**VIT_10s0003g02650 (60S ribosomal protein L32-1), Vitis vinifera**

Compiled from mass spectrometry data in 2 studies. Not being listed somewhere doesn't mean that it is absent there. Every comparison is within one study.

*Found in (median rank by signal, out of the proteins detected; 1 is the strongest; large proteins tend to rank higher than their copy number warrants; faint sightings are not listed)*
- leaf petiole (Vitis vinifera with Grapevine red blotch virus); no. 180 of 4000 (1 study)
- leaf petiole; no. 230 of 3900 (1 study)
- young leaf (Vitis vinifera with Grapevine red blotch virus); no. 780 of 2400 (1 study)
- young leaf; no. 880 of 2400 (1 study)
- berry skin (Vitis vinifera with Vitis berlandieri with Vitis riparia); no. 660 of 1000 (1 study)
- berry skin; no. 670 of 1000 (1 study)
- leaf; no. 1700 of 2900 (1 study)
- leaf (Vitis vinifera with Grapevine red blotch virus); no. 1900 of 3000 (1 study)